Cleared cell lysate proteome of Synechocystis sp. PCC 6803 overexpressing FLAG-tagged NirP1 (1 to 306 of 1225)

NirP1 is an 81-residue protein of the cyanobacterium Synechocystis sp. PCC 6803 that binds ferredoxin-nitrite reductase and restrains the reduction of nitrite to ammonium. Here, a strain carrying a 3xFLAG-tagged copy of nirP1 behind the copper-inducible petE promoter was grown under high CO2 in nitrate-rich medium. Expression was switched on with copper for 24 h. The cells were broken with glass beads, and the lysate was cleared by centrifugation before it served as input for a pull-down of the tagged protein.

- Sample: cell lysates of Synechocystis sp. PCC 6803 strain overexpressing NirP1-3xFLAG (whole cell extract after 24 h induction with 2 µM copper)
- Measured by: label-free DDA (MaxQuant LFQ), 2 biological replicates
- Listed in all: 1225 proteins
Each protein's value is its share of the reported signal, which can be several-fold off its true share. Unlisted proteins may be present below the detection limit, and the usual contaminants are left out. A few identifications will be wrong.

| rank | symbol | description | amount (%) |
| --- | --- | --- | --- |
| 1 | cpcA | C-phycocyanin alpha subunit | 15 |
| 2 | cpcB | C-phycocyanin beta subunit | 15 |
| 3 | apcA | Allophycocyanin alpha chain | 8.1 |
| 4 | apcB | Allophycocyanin beta chain | 7.8 |
| 5 | cpcC1 | Phycobilisome 32.1 kDa linker polypeptide, phycocyanin-associated, rod 1 | 3.1 |
| 6 | cpcG | Phycobilisome rod-core linker polypeptide CpcG | 2.5 |
| 7 | apcE | Phycobiliprotein ApcE | 2.1 |
| 8 | cpcC2 | Phycobilisome 32.1 kDa linker polypeptide, phycocyanin-associated, rod 2 | 1.6 |
| 9 | tuf | Elongation factor Tu | 1.4 |
| 10 | cbbL | Ribulose bisphosphate carboxylase large chain | 1.3 |
| 11 | apcF | Allophycocyanin subunit beta-18 | 1.1 |
| 12 | glnA | Glutamine synthetase | 1 |
| 13 | cpcD | Phycobilisome 8.9 kDa linker polypeptide, phycocyanin-associated, rod | 1 |
| 14 | groEL1 | Chaperonin GroEL 1 | 0.88 |
| 15 | apcC | Phycobilisome 7.8 kDa linker polypeptide, allophycocyanin-associated, core | 0.81 |
| 16 | gap2 | Glyceraldehyde-3-phosphate dehydrogenase 2 | 0.61 |
| 17 | atpD | ATP synthase subunit beta | 0.58 |
| 18 | slr2094 | D-fructose 1,6-bisphosphatase class 2/sedoheptulose 1,7-bisphosphatase | 0.57 |
| 19 | sll1621 | Peroxiredoxin sll1621 | 0.55 |
| 20 | fbaA | Fructose-bisphosphate aldolase class 2 | 0.54 |
| 21 | apcD | Allophycocyanin subunit alpha-B | 0.51 |
| 22 | petH | Ferredoxin--NADP reductase | 0.51 |
| 23 | psaD | Photosystem I reaction center subunit II | 0.49 |
| 24 | atpA | ATP synthase subunit alpha | 0.48 |
| 25 | hup | DNA-binding protein HU | 0.42 |
| 26 | rplL | Large ribosomal subunit protein bL12 | 0.42 |
| 27 | nrtA | Nitrate/nitrite binding protein NrtA | 0.42 |
| 28 | psaA | Photosystem I P700 chlorophyll a apoprotein A1 | 0.42 |
| 29 | groEL2 | Chaperonin GroEL 2 | 0.42 |
| 30 | psaB | Photosystem I P700 chlorophyll a apoprotein A2 | 0.41 |
| 31 | slr0288 | glutamate--ammonia ligase | 0.41 |
| 32 | sll1070 | transketolase | 0.4 |
| 33 | cbbS | Ribulose bisphosphate carboxylase small subunit | 0.39 |
| 34 | ccmK1 | Carboxysome shell protein CcmK1 | 0.37 |
| 35 | psaF | Photosystem I reaction center subunit III | 0.36 |
| 36 | psbV | Photosystem II extrinsic protein V | 0.34 |
| 37 | psbU | Photosystem II extrinsic protein U | 0.33 |
| 38 | pgk | Phosphoglycerate kinase | 0.31 |
| 39 | slr0898 | ferredoxin--nitrite reductase | 0.3 |
| 40 | groES | Co-chaperonin GroES | 0.28 |
| 41 | glnB | Nitrogen regulatory protein P-II | 0.27 |
| 42 | psaL | Photosystem I reaction center subunit XI | 0.26 |
| 43 | psbO | Photosystem II extrinsic protein O | 0.26 |
| 44 | ccmK2 | Carboxysome shell protein CcmK2 | 0.26 |
| 45 | slr1198 | antioxidant protein | 0.25 |
| 46 | sll1873 | unknown protein | 0.25 |
| 47 | argS | Arginine--tRNA ligase | 0.24 |
| 48 | mrgA | Protein MrgA | 0.24 |
| 49 | trxA | Thioredoxin | 0.24 |
| 50 | dnaK2 | Chaperone protein DnaK2 | 0.23 |
| 51 | sll0359 | Sll0359 protein | 0.23 |
| 52 | fusA | Elongation factor G 1 | 0.22 |
| 53 | sll1130 | unknown protein | 0.22 |
| 54 | prk | Phosphoribulokinase | 0.21 |
| 55 | argG | Argininosuccinate synthase | 0.21 |
| 56 | sodB | Superoxide dismutase [Fe] | 0.21 |
| 57 | psbB | Photosystem II CP47 reaction center protein | 0.21 |
| 58 | psbC | Photosystem II CP43 reaction center protein | 0.19 |
| 59 | ilvC | Ketol-acid reductoisomerase (NADP(+)) | 0.19 |
| 60 | eno | Enolase | 0.18 |
| 61 | gnd | 6-phosphogluconate dehydrogenase, decarboxylating | 0.18 |
| 62 | petJ | Cytochrome c6 | 0.18 |
| 63 | rpsE | Small ribosomal subunit protein uS5 | 0.17 |
| 64 | petE | Plastocyanin | 0.17 |
| 65 | pnp | Polyribonucleotide nucleotidyltransferase | 0.17 |
| 66 | tal | Transaldolase | 0.17 |
| 67 | psaE | Photosystem I reaction center subunit IV | 0.16 |
| 68 | psaC | Photosystem I iron-sulfur center | 0.16 |
| 69 | serA | D-3-phosphoglycerate dehydrogenase | 0.14 |
| 70 | rplA | Large ribosomal subunit protein uL1 | 0.14 |
| 71 | slr0657 | aspartate kinase | 0.14 |
| 72 | sll1559 | soluble hydrogenase 42 kD subunit | 0.14 |
| 73 | rpsB | Small ribosomal subunit protein uS2 | 0.14 |
| 74 | rplF | Large ribosomal subunit protein uL6 | 0.14 |
| 75 | gltB | Ferredoxin-dependent glutamate synthase 1 | 0.13 |
| 76 | rpsC | Small ribosomal subunit protein uS3 | 0.13 |
| 77 | glgC | Glucose-1-phosphate adenylyltransferase | 0.13 |
| 78 | sll0020 | ATP-dependent Clp protease ATPase subunit | 0.13 |
| 79 | rpoB | DNA-directed RNA polymerase subunit beta | 0.13 |
| 80 | rpoC2 | DNA-directed RNA polymerase subunit beta' | 0.12 |
| 81 | rplB | Large ribosomal subunit protein uL2 | 0.12 |
| 82 | ccmM | Carboxysome assembly protein CcmM | 0.12 |
| 83 | ilvD | Dihydroxy-acid dehydratase | 0.12 |
| 84 | ndk | Nucleoside diphosphate kinase | 0.12 |
| 85 | acnB | Aconitate hydratase B | 0.12 |
| 86 | slr1963 | Orange carotenoid-binding protein | 0.12 |
| 87 | slr1722 | inosine-5-monophosphate dehydrogenase | 0.11 |
| 88 | ppa | Inorganic pyrophosphatase | 0.11 |
| 89 | psbA2/psbA1 | Photosystem II protein D1 2 | 0.11 |
| 90 | tsf | Elongation factor Ts | 0.11 |
| 91 | slr0453 | Probable phosphoketolase | 0.11 |
| 92 | por | Light-dependent protochlorophyllide reductase | 0.11 |
| 93 | rps1A | Small ribosomal subunit protein bS1A | 0.11 |
| 94 | icd | Isocitrate dehydrogenase [NADP] | 0.11 |
| 95 | lexA | Transcription regulator LexA | 0.1 |
| 96 | rplE | Large ribosomal subunit protein uL5 | 0.1 |
| 97 | zwf | Glucose-6-phosphate 1-dehydrogenase | 0.1 |
| 98 | pgi | Glucose-6-phosphate isomerase | 0.1 |
| 99 | slr0244 | Slr0244 protein | 0.098 |
| 100 | psbD | Photosystem II D2 protein | 0.098 |
| 101 | vipp1 | Membrane-associated protein Vipp1 | 0.097 |
| 102 | sll0529 | Sll0529 protein | 0.096 |
| 103 | petA | Cytochrome f | 0.095 |
| 104 | grpE | Protein GrpE | 0.092 |
| 105 | rpsG | Small ribosomal subunit protein uS7 | 0.091 |
| 106 | nrtC | Nitrate import ATP-binding protein NrtC | 0.09 |
| 107 | slr1855 | unknown protein | 0.09 |
| 108 | rpsD | Small ribosomal subunit protein uS4 | 0.09 |
| 109 | Norf9FLAG | fusion protein | 0.09 |
| 110 | ssl3364 | CP12 polypeptide | 0.087 |
| 111 | rplC | Large ribosomal subunit protein uL3 | 0.087 |
| 112 | carB | Carbamoyl phosphate synthase large chain | 0.087 |
| 113 | clpP3 | Probable ATP-dependent Clp protease proteolytic subunit 3 | 0.087 |
| 114 | rplI | Large ribosomal subunit protein bL9 | 0.086 |
| 115 | hpf | Ribosome hibernation promotion factor | 0.085 |
| 116 | sll0576 | putative sugar-nucleotide epimerase/dehydratease | 0.083 |
| 117 | gltS | Ferredoxin-dependent glutamate synthase 2 | 0.082 |
| 118 | rpsI | Small ribosomal subunit protein uS9 | 0.081 |
| 119 | acpP | Acyl carrier protein | 0.081 |
| 120 | ahcY | Adenosylhomocysteinase | 0.081 |
| 121 | petC2 | Cytochrome b6-f complex iron-sulfur subunit 2 | 0.081 |
| 122 | rplW | Large ribosomal subunit protein uL23 | 0.078 |
| 123 | rplS | Large ribosomal subunit protein bL19 | 0.076 |
| 124 | rbpA | Putative RNA-binding protein RbpA | 0.076 |
| 125 | slr1852 | unknown protein | 0.075 |
| 126 | rplM | Large ribosomal subunit protein uL13 | 0.075 |
| 127 | dapL | LL-diaminopimelate aminotransferase | 0.074 |
| 128 | rpsM | Small ribosomal subunit protein uS13 | 0.073 |
| 129 | slr1020 | sulfolipid biosynthesis protein SqdB | 0.073 |
| 130 | sll1841 | pyruvate dehydrogenase dihydrolipoamide acetyltransferase component (E2) | 0.073 |
| 131 | sll0822 | Sll0822 protein | 0.072 |
| 132 | rpsH | Small ribosomal subunit protein uS8 | 0.072 |
| 133 | sat | Sulfate adenylyltransferase | 0.072 |
| 134 | cphA | Cyanophycin synthetase | 0.07 |
| 135 | sll0726 | phosphoglucomutase | 0.07 |
| 136 | rpsP | Small ribosomal subunit protein bS16 | 0.069 |
| 137 | slr0483 | Slr0483 protein | 0.069 |
| 138 | slr1367 | glycogen phosphorylase | 0.068 |
| 139 | rpoC1 | DNA-directed RNA polymerase subunit gamma | 0.068 |
| 140 | bfrA | Bacterial ferritin | 0.067 |
| 141 | rpsJ | Small ribosomal subunit protein uS10 | 0.067 |
| 142 | pepA | Probable cytosol aminopeptidase | 0.066 |
| 143 | rplO | Large ribosomal subunit protein uL15 | 0.066 |
| 144 | hemE | Uroporphyrinogen decarboxylase | 0.066 |
| 145 | sir | Sulfite reductase [ferredoxin] | 0.066 |
| 146 | psbH | Photosystem II reaction center protein H | 0.064 |
| 147 | sll1212 | GDP-mannose 4,6-dehydratase | 0.063 |
| 148 | sll0408 | Putative thylakoid lumen peptidyl-prolyl cis-trans isomerase sll0408 | 0.062 |
| 149 | tig | Trigger factor | 0.062 |
| 150 | cynS | Cyanate hydratase | 0.062 |
| 151 | ppc | Phosphoenolpyruvate carboxylase | 0.059 |
| 152 | phaB | Acetoacetyl-CoA reductase | 0.059 |
| 153 | slr1847 | Nucleoid-associated protein slr1847 | 0.059 |
| 154 | rpoA | DNA-directed RNA polymerase subunit alpha | 0.058 |
| 155 | lpdA | Dihydrolipoyl dehydrogenase | 0.058 |
| 156 | psb28 | Photosystem II reaction center Psb28 protein | 0.058 |
| 157 | rpsQ | Small ribosomal subunit protein uS17 | 0.056 |
| 158 | rplX | Large ribosomal subunit protein uL24 | 0.056 |
| 159 | rpsS | Small ribosomal subunit protein uS19 | 0.056 |
| 160 | efp | Elongation factor P | 0.056 |
| 161 | clpP1 | ATP-dependent Clp protease proteolytic subunit 1 | 0.055 |
| 162 | adk1 | Adenylate kinase 1 | 0.055 |
| 163 | proS | Proline--tRNA ligase | 0.055 |
| 164 | slr0476 | unknown protein | 0.055 |
| 165 | hemC | Porphobilinogen deaminase | 0.055 |
| 166 | metK | S-adenosylmethionine synthase | 0.055 |
| 167 | gatB | Aspartyl/glutamyl-tRNA(Asn/Gln) amidotransferase subunit B | 0.055 |
| 168 | rpmC | Large ribosomal subunit protein uL29 | 0.054 |
| 169 | slr0374 | Uncharacterized AAA domain-containing protein ycf46 | 0.054 |
| 170 | fabI | Enoyl-[acyl-carrier-protein] reductase [NADH] FabI | 0.054 |
| 171 | glgP | Glycogen phosphorylase | 0.053 |
| 172 | glgB | 1,4-alpha-glucan branching enzyme GlgB | 0.053 |
| 173 | slr1761 | FKBP-type peptidyl-prolyl cis-trans isomerase, periplasmic protein | 0.052 |
| 174 | sll1785 | periplasmic protein, function unknown | 0.051 |
| 175 | katG | Catalase-peroxidase | 0.051 |
| 176 | frr | Ribosome-recycling factor | 0.051 |
| 177 | gltA | Citrate synthase | 0.051 |
| 178 | gpx2 | Hydroperoxy fatty acid reductase Gpx2 | 0.051 |
| 179 | psbQ | CyanoQ | 0.051 |
| 180 | rplN | Large ribosomal subunit protein uL14 | 0.051 |
| 181 | rpsK | Small ribosomal subunit protein uS11 | 0.051 |
| 182 | clpR | Putative ATP-dependent Clp protease proteolytic subunit-like | 0.051 |
| 183 | purH | Bifunctional purine biosynthesis protein PurH | 0.051 |
| 184 | rpsU | Small ribosomal subunit protein bS21 | 0.051 |
| 185 | opcA | Putative OxPP cycle protein OpcA | 0.05 |
| 186 | ssb | Single-stranded DNA-binding protein 1 | 0.05 |
| 187 | sll1583 | unknown protein | 0.05 |
| 188 | rplD | Large ribosomal subunit protein uL4 | 0.05 |
| 189 | purB | Adenylosuccinate lyase | 0.049 |
| 190 | sll1106 | Sll1106 protein | 0.049 |
| 191 | aroA | 3-phosphoshikimate 1-carboxyvinyltransferase | 0.049 |
| 192 | slr2025 | Slr2025 protein | 0.048 |
| 193 | atpG | ATP synthase gamma chain | 0.048 |
| 194 | rplV | Large ribosomal subunit protein uL22 | 0.048 |
| 195 | atpF | ATP synthase subunit b | 0.048 |
| 196 | sll1536 | molybdopterin biosynthesis MoeB protein | 0.047 |
| 197 | hemL | Glutamate-1-semialdehyde 2,1-aminomutase | 0.047 |
| 198 | ssl0467 | unknown protein | 0.047 |
| 199 | pheT | Phenylalanine--tRNA ligase beta subunit | 0.046 |
| 200 | pyk2 | Pyruvate kinase 2 | 0.046 |
| 201 | glgA2 | Probable glycogen synthase 2 | 0.046 |
| 202 | phaP | Phasin PhaP | 0.046 |
| 203 | rpsO | Small ribosomal subunit protein uS15 | 0.046 |
| 204 | purA | Adenylosuccinate synthetase | 0.045 |
| 205 | rpsR | Small ribosomal subunit protein bS18 | 0.045 |
| 206 | sll1769 | Thylakoid protein sll1769 | 0.045 |
| 207 | secA | Protein translocase subunit SecA | 0.045 |
| 208 | ileS | Isoleucine--tRNA ligase | 0.045 |
| 209 | acsA | Acetyl-coenzyme A synthetase | 0.044 |
| 210 | sll0934 | carboxysome formation protein CcmA | 0.044 |
| 211 | hemB | Delta-aminolevulinic acid dehydratase | 0.044 |
| 212 | ilvE | Probable branched-chain-amino-acid aminotransferase | 0.044 |
| 213 | valS | Valine--tRNA ligase | 0.043 |
| 214 | gatA | Glutamyl-tRNA(Gln) amidotransferase subunit A | 0.043 |
| 215 | slr1540 | mRNA-binding protein | 0.042 |
| 216 | ftsH4 | ATP-dependent zinc metalloprotease FtsH 4 | 0.042 |
| 217 | sll0395 | phosphoglycerate mutase | 0.041 |
| 218 | sll1213 | GDP-fucose synthetase | 0.041 |
| 219 | rpsL | Small ribosomal subunit protein uS12 | 0.04 |
| 220 | sll1453 | nitrate/nitrite transport system ATP-binding protein | 0.04 |
| 221 | slr1751 | periplasmic carboxyl-terminal protease | 0.04 |
| 222 | slr1619 | Slr1619 protein | 0.039 |
| 223 | rplR | Large ribosomal subunit protein uL18 | 0.039 |
| 224 | sll0887 | putative modulator of DNA gyrase | 0.039 |
| 225 | glyS | Glycine--tRNA ligase beta subunit | 0.038 |
| 226 | slr1251 | Peptidyl-prolyl cis-trans isomerase slr1251 | 0.038 |
| 227 | slr0172 | hypothetical protein | 0.037 |
| 228 | gap1 | Glyceraldehyde-3-phosphate dehydrogenase 1 | 0.037 |
| 229 | rpmB | Large ribosomal subunit protein bL28 | 0.037 |
| 230 | hisD | Histidinol dehydrogenase | 0.037 |
| 231 | fusB | Elongation factor G 2 | 0.036 |
| 232 | argJ | Arginine biosynthesis bifunctional protein ArgJ | 0.036 |
| 233 | rpmE | Large ribosomal subunit protein bL31 | 0.036 |
| 234 | slr0552 | Slr0552 protein | 0.036 |
| 235 | sll1027 | NADH-dependent glutamate synthase small subunit | 0.036 |
| 236 | glyA | Serine hydroxymethyltransferase | 0.036 |
| 237 | glgA1 | Glycogen synthase 1 | 0.035 |
| 238 | ggpS | Glucosylglycerol-phosphate synthase | 0.035 |
| 239 | sll1721 | pyruvate dehydrogenase E1 component, beta subunit | 0.035 |
| 240 | folE | GTP cyclohydrolase 1 | 0.035 |
| 241 | sll1784 | periplasmic protein, function unknown | 0.035 |
| 242 | sll0230 | UPF0045 protein sll0230 | 0.035 |
| 243 | sll1830 | unknown protein | 0.035 |
| 244 | argC | N-acetyl-gamma-glutamyl-phosphate reductase | 0.034 |
| 245 | psbE | Cytochrome b559 subunit alpha | 0.034 |
| 246 | ndhH | NAD(P)H-quinone oxidoreductase subunit H | 0.034 |
| 247 | sll0735 | Sll0735 protein | 0.034 |
| 248 | aspS | Aspartate--tRNA(Asp/Asn) ligase | 0.033 |
| 249 | sll0185 | Sll0185 protein | 0.033 |
| 250 | fabF | 3-oxoacyl-[acyl-carrier-protein] synthase 2 | 0.033 |
| 251 | argD | Acetylornithine aminotransferase | 0.033 |
| 252 | slr0063 | pilus biogenesis protein homologous to general secretion pathway protein E | 0.033 |
| 253 | rplQ | Large ribosomal subunit protein bL17 | 0.033 |
| 254 | pgl | 6-phosphogluconolactonase | 0.033 |
| 255 | slr0923 | Probable small ribosomal subunit protein cS23 | 0.032 |
| 256 | slr1034 | Thylakoid-associated single-stranded DNA-binding protein slr1034 | 0.032 |
| 257 | slr0729 | Thylakoid-associated protein slr0729 | 0.032 |
| 258 | rplK | Large ribosomal subunit protein uL11 | 0.032 |
| 259 | argF | Ornithine carbamoyltransferase | 0.032 |
| 260 | thrS | Threonine--tRNA ligase | 0.032 |
| 261 | slr1934 | pyruvate dehydrogenase E1 component, alpha subunit | 0.031 |
| 262 | sll1981 | acetolactate synthase | 0.031 |
| 263 | gyrB | DNA gyrase subunit B | 0.031 |
| 264 | fabG | 3-oxoacyl-[acyl-carrier-protein] reductase | 0.031 |
| 265 | trpB | Tryptophan synthase beta chain | 0.031 |
| 266 | fda | Fructose-bisphosphate aldolase class 1 | 0.031 |
| 267 | slr0947 | response regulator for energy transfer from phycobilisomes to photosystems | 0.031 |
| 268 | atpF2 | ATP synthase subunit b' | 0.031 |
| 269 | chlI | Magnesium-chelatase subunit ChlI | 0.03 |
| 270 | sll1526 | Uncharacterized protein sll1526 | 0.03 |
| 271 | petB | Cytochrome b6 | 0.03 |
| 272 | gyrA | DNA gyrase subunit A | 0.03 |
| 273 | slr1780 | Ycf54-like protein | 0.03 |
| 274 | atpC | ATP synthase epsilon chain | 0.03 |
| 275 | ssr1528 | Ssr1528 protein | 0.03 |
| 276 | ispG | 4-hydroxy-3-methylbut-2-en-1-yl diphosphate synthase (ferredoxin) | 0.03 |
| 277 | slr0924 | periplasmic protein, function unknown | 0.03 |
| 278 | ndhI | NAD(P)H-quinone oxidoreductase subunit I | 0.03 |
| 279 | dfa3 | Putative diflavin flavoprotein A 3 | 0.03 |
| 280 | ssr2998 | hypothetical protein | 0.03 |
| 281 | slr1128 | Uncharacterized protein slr1128 | 0.03 |
| 282 | slr0193 | RNA-binding protein | 0.03 |
| 283 | leuB | 3-isopropylmalate dehydrogenase | 0.029 |
| 284 | dnaK1 | Chaperone protein dnaK1 | 0.029 |
| 285 | slr0455 | Slr0455 protein | 0.029 |
| 286 | cpcT | Chromophore lyase CpcT/CpeT | 0.029 |
| 287 | clpP2 | ATP-dependent Clp protease proteolytic subunit 2 | 0.029 |
| 288 | aspC | Aspartate aminotransferase | 0.029 |
| 289 | purL | Phosphoribosylformylglycinamidine synthase subunit PurL | 0.029 |
| 290 | rpmI | Large ribosomal subunit protein bL35 | 0.029 |
| 291 | dfa1 | Diflavin flavoprotein A 1 | 0.029 |
| 292 | sll1694 | pilin polypeptide PilA1 | 0.029 |
| 293 | rpiA | Ribose-5-phosphate isomerase A | 0.028 |
| 294 | slr0001 | Slr0001 protein | 0.028 |
| 295 | rpsF | Small ribosomal subunit protein bS6 | 0.028 |
| 296 | slr1301 | Slr1301 protein | 0.028 |
| 297 | sll1226 | hydrogenase subunit of the bidirectional hydrogenase | 0.028 |
| 298 | rplY | Large ribosomal subunit protein bL25 | 0.028 |
| 299 | slr1322 | Metalloprotease slr1322 | 0.028 |
| 300 | fbp | Fructose-1,6-bisphosphatase class 1 | 0.028 |
| 301 | sll0051 | Sll0051 protein | 0.028 |
| 302 | slr0743 | similar to N utilization substance protein | 0.028 |
| 303 | rplU | Large ribosomal subunit protein bL21 | 0.028 |
| 304 | slr0848 | Slr0848 protein | 0.028 |
| 305 | drgA | Protein DrgA | 0.028 |
| 306 | tpiA | Triosephosphate isomerase | 0.027 |

Phycocyanin, allophycocyanin and their linker proteins lead the list, as expected for the light-harvesting phycobilisome of a cyanobacterium, followed by elongation factor Tu, RuBisCO and glutamine synthetase. The nitrate-binding transporter subunit NrtA and nitrite reductase also rank fairly high, fitting growth on abundant nitrate. Because the lysate was cleared by high-speed centrifugation and comes from a NirP1-overexpressing strain, membrane proteins may be under-represented and the profile need not match wild-type cells.